Title: MGST3 (Microsomal glutathione S-transferase 3), Equus caballus

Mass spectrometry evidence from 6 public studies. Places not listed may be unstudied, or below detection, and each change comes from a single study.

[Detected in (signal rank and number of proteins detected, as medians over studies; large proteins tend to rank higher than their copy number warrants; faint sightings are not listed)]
- common digital extensor tendon [#340 of 3800 (1 study)]
- superficial digital flexor tendon [#530 of 4600 (1 study)]
- myofibroblasts [#510 of 3200 (1 study)]
- deep digital flexor tendon [#650 of 3900 (1 study)]
- left ventricle [#1200 of 3600 (2 studies, 1100 to 1300)]
- right atrium [#1400 of 3900 (2 studies, 1200 to 1500)]
- right ventricle [#1900 of 4600 (1 study)]
- left atrium [#1600 of 3100 (3 studies, 1100 to 1700)]
- articular cartilage [#1800 of 3000 (1 study)]

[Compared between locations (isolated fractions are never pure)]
- Equus caballus; deep digital flexor tendon vs common digital extensor tendon: 1.9-fold lower (n=19)